== CTHT_0026440 – Carboxypeptidase in Chaetomium thermophilum ==

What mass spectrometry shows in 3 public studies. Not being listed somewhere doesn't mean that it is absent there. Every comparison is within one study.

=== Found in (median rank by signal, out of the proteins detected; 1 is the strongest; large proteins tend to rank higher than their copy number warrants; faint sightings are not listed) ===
• mycelium; #460 of 3700 (1 study)
• cultured cells; #1300 of 5000 (1 study)

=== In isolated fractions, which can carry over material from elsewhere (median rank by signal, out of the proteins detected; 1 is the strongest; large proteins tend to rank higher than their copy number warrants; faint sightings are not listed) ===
• cultured cells, high-molecular-weight SEC fractions; #780 of 3000 (1 study)